Title: PE 20:1_22:2

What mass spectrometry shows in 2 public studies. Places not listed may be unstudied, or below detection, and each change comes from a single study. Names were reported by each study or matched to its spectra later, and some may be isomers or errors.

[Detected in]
• bone marrow-derived macrophages (Mus musculus): 1 study

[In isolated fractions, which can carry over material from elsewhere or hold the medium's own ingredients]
• skeletal muscle, mitochondria (Mus musculus): 1 study

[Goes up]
• bone marrow-derived macrophages from mice; LPS plus IFNγ vs untreated: 2.5x (n=4)